Arabidopsis thaliana At2g27140 (At2g27140)

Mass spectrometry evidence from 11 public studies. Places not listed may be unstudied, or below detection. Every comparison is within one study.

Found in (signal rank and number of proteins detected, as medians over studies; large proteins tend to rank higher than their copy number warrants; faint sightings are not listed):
* root	#1700 of 6600 (5 studies, 1100 to 2700)
* whole plant	#3100 of 6300 (3 studies, 2800 to 3500)
* seedling	#4400 of 6800 (1 study)

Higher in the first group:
* whole seedlings of Arabidopsis thaliana Col-0 grown 3 days in the dark; 24 h white light vs 0 h (etiolated): 8.3× (n=3)

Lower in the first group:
* Arabidopsis thaliana plants; nitrogen starvation vs control with nitrogen, in atg5 knockout: 2.2× (n=4)

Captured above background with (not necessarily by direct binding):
* streptavidin pull-downs of biotinylated proteins from Arabidopsis thaliana seedlings expressing TurboID; ERC1-TurboID pull-down vs TurboID alone: quantified only in ERC1-TurboID (n=3)